APZ42_034433, Thioredoxin domain-containing protein, Daphnia magna [A0A164K7N2]

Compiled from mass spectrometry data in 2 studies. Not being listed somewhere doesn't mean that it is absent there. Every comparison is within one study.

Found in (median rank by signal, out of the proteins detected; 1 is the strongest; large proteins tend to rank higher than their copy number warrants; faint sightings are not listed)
- whole organism  #480 of 2300 (1 study)
- whole body  #1000 of 4400 (1 study)
- gut  #2600 of 5000 (1 study)